**Proteome of human induced pluripotent stem cells (201B7 line) [1-212 of 9583]**

The human induced pluripotent stem cell line 201B7 was made by reprogramming adult dermal fibroblasts with the factors OCT3/4, SOX2, KLF4 and c-MYC. Its whole-cell proteome was measured by label-free data-independent acquisition mass spectrometry.

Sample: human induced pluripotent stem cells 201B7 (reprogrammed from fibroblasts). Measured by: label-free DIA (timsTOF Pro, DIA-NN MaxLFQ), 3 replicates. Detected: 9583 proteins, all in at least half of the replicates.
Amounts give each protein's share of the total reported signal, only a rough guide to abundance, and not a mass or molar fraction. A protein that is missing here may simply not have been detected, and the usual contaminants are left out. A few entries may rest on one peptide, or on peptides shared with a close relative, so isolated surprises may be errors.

Histone H2A type 2-B (H2AC21): 0.79%; Histone H1.5 (H1-5): 0.45%; L-lactate dehydrogenase B chain (LDHB): 0.44%; Tubulin alpha-1C chain (TUBA1C): 0.43%; Macrophage migration inhibitory factor (MIF): 0.4%; Heat shock protein HSP 90-beta (HSP90AB1): 0.36%; 10 kDa heat shock protein, mitochondrial (HSPE1): 0.34%; Peroxiredoxin-6 (PRDX6): 0.29%; Transketolase (TKT): 0.29%; Heterogeneous nuclear ribonucleoproteins C1/C2 (HNRNPC): 0.29%; Pyruvate kinase PKM (PKM): 0.27%; Small ribosomal subunit protein uS13 (RPS18): 0.27%; Small ribosomal subunit protein uS3 (RPS3): 0.26%; 14-3-3 protein epsilon (YWHAE): 0.26%; Elongation factor 2 (EEF2): 0.26%; Large ribosomal subunit protein uL13 (RPL13A): 0.25%; Histone H3-7 (H3-7): 0.25%; GTP-binding nuclear protein Ran (RAN): 0.25%; Large ribosomal subunit protein uL14 (RPL23): 0.24%; Ubiquitin carboxyl-terminal hydrolase isozyme L1 (UCHL1): 0.24%; Large ribosomal subunit protein uL4 (RPL4): 0.23%; Small ribosomal subunit protein eS4, X isoform (RPS4X): 0.23%; Malate dehydrogenase, mitochondrial (MDH2): 0.23%; Heterogeneous nuclear ribonucleoproteins A2/B1 (HNRNPA2B1): 0.23%; Small ribosomal subunit protein uS2 (RPSA): 0.23%; Small ribosomal subunit protein uS4 (RPS9): 0.23%; Small ribosomal subunit protein eS7 (RPS7): 0.23%; Protein RCC2 (RCC2): 0.22%; Large ribosomal subunit protein uL16 (RPL10): 0.22%; Large ribosomal subunit protein uL30 (RPL7): 0.21%.
Protein lin-28 homolog A (LIN28A): 0.21%; Histone H4 (H4C1): 0.21%; Large ribosomal subunit protein eL28 (RPL28): 0.21%; Peptidyl-prolyl cis-trans isomerase A (PPIA): 0.21%; Stress-70 protein, mitochondrial (HSPA9): 0.21%; 60 kDa heat shock protein, mitochondrial (HSPD1): 0.2%; ATP synthase F(1) complex subunit beta, mitochondrial (ATP5F1B): 0.2%; Heat shock protein HSP 90-alpha (HSP90AA1): 0.2%; Small ribosomal subunit protein eS25 (RPS25): 0.2%; ATP synthase F(1) complex subunit alpha, mitochondrial (ATP5F1A): 0.2%; DNA replication licensing factor MCM3 (MCM3): 0.19%; Protein disulfide-isomerase A3 (PDIA3): 0.19%; Alpha-enolase (ENO1): 0.19%; Matrin-3 (MATR3): 0.19%; D-3-phosphoglycerate dehydrogenase (PHGDH): 0.18%; Small ribosomal subunit protein eS12 (RPS12): 0.18%; Elongation factor 1-gamma (EEF1G): 0.18%; Phosphoglycerate kinase 1 (PGK1): 0.18%; Endoplasmin (HSP90B1): 0.18%; T-complex protein 1 subunit alpha (TCP1): 0.18%; Profilin-1 (PFN1): 0.18%; Protein disulfide-isomerase A6 (PDIA6): 0.17%; Stathmin (STMN1): 0.17%; Nuclear autoantigenic sperm protein (NASP): 0.17%; Heterogeneous nuclear ribonucleoprotein M (HNRNPM): 0.17%; Small ribosomal subunit protein uS9 (RPS16): 0.17%; Actin, cytoplasmic 2 (ACTG1): 0.17%; Small ribosomal subunit protein eS28 (RPS28): 0.17%; Heterogeneous nuclear ribonucleoprotein H (HNRNPH1): 0.17%; X-ray repair cross-complementing protein 5 (XRCC5): 0.17%.
Fructose-bisphosphate aldolase A (ALDOA): 0.17%; Triosephosphate isomerase (TPI1): 0.17%; Heterogeneous nuclear ribonucleoprotein U (HNRNPU): 0.17%; Heterogeneous nuclear ribonucleoprotein K (HNRNPK): 0.16%; Heat shock cognate 71 kDa protein (HSPA8): 0.16%; Malate dehydrogenase, cytoplasmic (MDH1): 0.16%; Heterogeneous nuclear ribonucleoprotein L (HNRNPL): 0.16%; Adenosylhomocysteinase (AHCY): 0.16%; Cofilin-1 (CFL1): 0.16%; Large ribosomal subunit protein eL33 (RPL35A): 0.16%; Small ribosomal subunit protein eS1 (RPS3A): 0.15%; Insulin-like growth factor 2 mRNA-binding protein 1 (IGF2BP1): 0.15%; Large ribosomal subunit protein eL15 (RPL15): 0.15%; Eukaryotic translation initiation factor 5A-1 (EIF5A): 0.15%; High mobility group protein HMG-I/HMG-Y (HMGA1): 0.15%; Platelet-activating factor acetylhydrolase IB subunit alpha2 (PAFAH1B2): 0.15%; Large ribosomal subunit protein eL14 (RPL14): 0.15%; Small ribosomal subunit protein uS15 (RPS13): 0.15%; Creatine kinase B-type (CKB): 0.15%; Transitional endoplasmic reticulum ATPase (VCP): 0.15%; Peroxiredoxin-2 (PRDX2): 0.15%; Clathrin heavy chain 1 (CLTC): 0.15%; Large ribosomal subunit protein eL6 (RPL6): 0.15%; T-complex protein 1 subunit gamma (CCT3): 0.15%; Small ribosomal subunit protein uS7 (RPS5): 0.14%; 6-phosphogluconate dehydrogenase, decarboxylating (PGD): 0.14%; Large ribosomal subunit protein uL2 (RPL8): 0.14%; Poly(rC)-binding protein 1 (PCBP1): 0.14%; Small ribosomal subunit protein uS12 (RPS23): 0.14%; X-ray repair cross-complementing protein 6 (XRCC6): 0.14%.
Large ribosomal subunit protein eL30 (RPL30): 0.14%; Alcohol dehydrogenase class-3 (ADH5): 0.13%; Large ribosomal subunit protein uL10 (RPLP0): 0.13%; Large ribosomal subunit protein eL31 (RPL31): 0.13%; Small ribosomal subunit protein RACK1 (RACK1): 0.13%; DNA replication licensing factor MCM5 (MCM5): 0.13%; Phosphoserine aminotransferase (PSAT1): 0.13%; Platelet-activating factor acetylhydrolase IB subunit alpha1 (PAFAH1B3): 0.13%; Bifunctional phosphoribosylaminoimidazole carboxylase/phosphoribosylaminoimidazole succinocarboxamide synthetase (PAICS): 0.13%; Vinculin (VCL): 0.13%; ATP-dependent RNA helicase A (DHX9): 0.13%; Large ribosomal subunit protein uL3 (RPL3): 0.13%; Serine/arginine-rich splicing factor 3 (SRSF3): 0.13%; Small ribosomal subunit protein uS5 (RPS2): 0.13%; Endoplasmic reticulum chaperone BiP (HSPA5): 0.12%; Small ribosomal subunit protein eS24 (RPS24): 0.12%; Fatty acid synthase (FASN): 0.12%; Importin subunit alpha-1 (KPNA2): 0.12%; Small ribosomal subunit protein eS19 (RPS19): 0.12%; Inositol-3-phosphate synthase 1 (ISYNA1): 0.12%; Nucleolin (NCL): 0.12%; Small ribosomal subunit protein uS11 (RPS14): 0.12%; Large ribosomal subunit protein eL27 (RPL27): 0.12%; T-complex protein 1 subunit beta (CCT2): 0.12%; Spliceosome RNA helicase DDX39B (DDX39B): 0.12%; Calreticulin (CALR): 0.12%; 26S proteasome non-ATPase regulatory subunit 11 (PSMD11): 0.12%; Myosin light polypeptide 6 (MYL6): 0.12%; Small ribosomal subunit protein eS6 (RPS6): 0.12%; BRD4-interacting chromatin-remodeling complex-associated protein (BICRA): 0.12%.
Ran-specific GTPase-activating protein (RANBP1): 0.12%; Histone H1.3 (H1-3): 0.12%; Small ribosomal subunit protein uS17 (RPS11): 0.12%; Phenylalanine--tRNA ligase alpha subunit (FARSA): 0.11%; Ubiquitin-conjugating enzyme E2 N (UBE2N): 0.11%; Interleukin enhancer-binding factor 2 (ILF2): 0.11%; High mobility group protein B3 (HMGB3): 0.11%; Stress-induced-phosphoprotein 1 (STIP1): 0.11%; Large ribosomal subunit protein uL1 (RPL10A): 0.11%; All-trans-retinol dehydrogenase [NAD(+)] ADH7 (ADH7): 0.11%; Lupus La protein (SSB): 0.11%; Ubiquitin-like modifier-activating enzyme 1 (UBA1): 0.11%; Small ribosomal subunit protein uS8 (RPS15A): 0.11%; ADP/ATP translocase 2 (SLC25A5): 0.11%; Large ribosomal subunit protein P1 (RPLP1): 0.11%; Dolichyl-diphosphooligosaccharide--protein glycosyltransferase subunit DAD1 (DAD1): 0.11%; Hypoxia up-regulated protein 1 (HYOU1): 0.11%; Pre-mRNA-processing factor 19 (PRPF19): 0.11%; Parkinson disease protein 7 (PARK7): 0.11%; High mobility group protein B1 (HMGB1): 0.11%; Ubiquitin-like FUBI-ribosomal protein eS30 fusion protein (FAU): 0.11%; Multifunctional protein CAD (CAD): 0.11%; Large ribosomal subunit protein eL36 (RPL36): 0.11%; T-complex protein 1 subunit zeta (CCT6A): 0.11%; Bifunctional purine biosynthesis protein ATIC (ATIC): 0.11%; Enhancer of rudimentary homolog (ERH): 0.11%; Thioredoxin-dependent peroxide reductase, mitochondrial (PRDX3): 0.1%; Poly [ADP-ribose] polymerase 1 (PARP1): 0.1%; LINE-1 type transposase domain-containing protein 1 (L1TD1): 0.1%; Proteasome subunit beta type-2 (PSMB2): 0.1%.
Interleukin enhancer-binding factor 3 (ILF3): 0.1%; Large ribosomal subunit protein uL23 (RPL23A): 0.1%; 26S proteasome non-ATPase regulatory subunit 6 (PSMD6): 0.1%; Small ribosomal subunit protein eS21 (RPS21): 0.1%; DNA replication licensing factor MCM6 (MCM6): 0.1%; Heterogeneous nuclear ribonucleoprotein A0 (HNRNPA0): 0.1%; DNA replication licensing factor MCM7 (MCM7): 0.1%; Exportin-2 (CSE1L): 0.1%; Cytochrome b5 type B (CYB5B): 0.1%; T-complex protein 1 subunit zeta-2 (CCT6B): 0.1%; Translationally-controlled tumor protein (TPT1): 0.1%; Spermatid perinuclear RNA-binding protein (STRBP): 0.099%; Large ribosomal subunit protein uL15 (RPL27A): 0.098%; F-actin-capping protein subunit alpha-1 (CAPZA1): 0.098%; T-complex protein 1 subunit theta (CCT8): 0.098%; Large ribosomal subunit protein eL20 (RPL18A): 0.098%; C-1-tetrahydrofolate synthase, cytoplasmic (MTHFD1): 0.096%; Protein SET (SET): 0.096%; Lactoylglutathione lyase (GLO1): 0.096%; Adenylyl cyclase-associated protein 1 (CAP1): 0.096%; Polypyrimidine tract-binding protein 1 (PTBP1): 0.095%; Splicing factor, proline- and glutamine-rich (SFPQ): 0.095%; Small ribosomal subunit protein uS14 (RPS29): 0.095%; Small nuclear ribonucleoprotein Sm D2 (SNRPD2): 0.095%; Calnexin (CANX): 0.095%; WD repeat-containing protein 1 (WDR1): 0.095%; Large ribosomal subunit protein eL34 (RPL34): 0.094%; RuvB-like 1 (RUVBL1): 0.094%; Filamin-A (FLNA): 0.094%; Aspartate aminotransferase, mitochondrial (GOT2): 0.092%.
Signal recognition particle 14 kDa protein (SRP14): 0.092%; Cytosolic acyl coenzyme A thioester hydrolase (ACOT7): 0.092%; Small ribosomal subunit protein eS8 (RPS8): 0.092%; Eukaryotic translation initiation factor 3 subunit A (EIF3A): 0.092%; Acetyl-CoA acetyltransferase, cytosolic (ACAT2): 0.091%; Large ribosomal subunit protein eL21 (RPL21): 0.091%; Prohibitin 1 (PHB1): 0.091%; Large ribosomal subunit protein uL11 (RPL12): 0.091%; Rab GDP dissociation inhibitor beta (GDI2): 0.091%; Eukaryotic peptide chain release factor subunit 1 (ETF1): 0.09%; Aspartate--tRNA ligase, cytoplasmic (DARS1): 0.089%; Phosphatidylethanolamine-binding protein 1 (PEBP1): 0.088%; T-complex protein 1 subunit epsilon (CCT5): 0.088%; Trifunctional purine biosynthetic protein adenosine-3 (GART): 0.088%; Serpin H1 (SERPINH1): 0.088%; 26S proteasome regulatory subunit 6A (PSMC3): 0.087%; T-complex protein 1 subunit delta (CCT4): 0.087%; Importin subunit beta-1 (KPNB1): 0.087%; Protein disulfide-isomerase A4 (PDIA4): 0.087%; Dihydropyrimidinase-related protein 3 (DPYSL3): 0.087%; Isocitrate dehydrogenase [NADP] cytoplasmic (IDH1): 0.087%; Small ribosomal subunit protein uS10 (RPS20): 0.087%; Importin-4 (IPO4): 0.087%; Transcription intermediary factor 1-beta (TRIM28): 0.087%; 14-3-3 protein theta (YWHAQ): 0.087%; Citrate synthase, mitochondrial (CS): 0.086%; Probable ATP-dependent RNA helicase DDX6 (DDX6): 0.086%; CCHC-type zinc finger nucleic acid binding protein (CNBP): 0.086%; Asparagine synthetase [glutamine-hydrolyzing] (ASNS): 0.086%; Microtubule-associated protein RP/EB family member 1 (MAPRE1): 0.085%.
PDZ and LIM domain protein 1 (PDLIM1): 0.085%; Eukaryotic translation initiation factor 3 subunit C (EIF3C): 0.085%.

Histones, ribosomal proteins and RNA-binding proteins sit near the top, as expected for rapidly dividing cells with a large nucleus relative to cytoplasm. The RNA-binding pluripotency factor LIN28A, UCHL1, the serine-synthesis enzyme PHGDH and the replication licensing factor MCM3 are also among the most abundant proteins.